Title: SAPK7 (Serine/threonine-protein kinase SAPK7), Oryza sativa [Q7XQP4]

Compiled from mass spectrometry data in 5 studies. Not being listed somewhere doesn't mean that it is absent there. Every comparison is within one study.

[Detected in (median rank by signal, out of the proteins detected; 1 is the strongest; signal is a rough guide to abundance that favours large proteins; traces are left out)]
  leaf: no. 1600 of 6800 (4 studies, 1100 to 2800)
  seed: no. 1500 of 6000 (1 study)
  shoot: no. 1700 of 4300 (1 study)
  shoot (Oryza sativa with Rhizoctonia solani): no. 1800 of 4300 (1 study)
  leaf (Oryza sativa with Magnaporthe oryzae): no. 1400 of 2300 (1 study)